## Small molecules identified in oesophagus of uninfected male C3H/HeJ mice by positive-mode LC-MS/MS

Oesophagus was collected from uninfected, untreated male C3H/HeJ mice. They served as healthy controls in a study of acute Trypanosoma cruzi infection, which can damage the digestive tract in Chagas disease, and of treatment with carnitine or benznidazole. Extracts made with aqueous methanol and then dichloromethane–methanol were run on a C8 column in positive ion mode. Compounds were named by matching fragment spectra to reference libraries.

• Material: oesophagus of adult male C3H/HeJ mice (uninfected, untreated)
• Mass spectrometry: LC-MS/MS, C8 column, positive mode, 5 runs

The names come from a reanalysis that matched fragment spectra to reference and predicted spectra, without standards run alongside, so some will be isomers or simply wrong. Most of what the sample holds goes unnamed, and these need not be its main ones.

| Molecule | Runs identified in |
| --- | --- |
| CAR 2:0 | 5/5 |
| Glutamine | 5/5 |
| Glycerophosphocholine | 5/5 |
| Glutamic acid | 3/5 |
| Kynurenine | 3/5 |
| Tryptophan | 3/5 |
| Arginine | 2/5 |
| Methionine | 2/5 |

Most of the identified compounds are amino acids, together with kynurenine, which forms when tryptophan is broken down. Acetylcarnitine (CAR 2:0) carries acetyl groups in and out of mitochondria.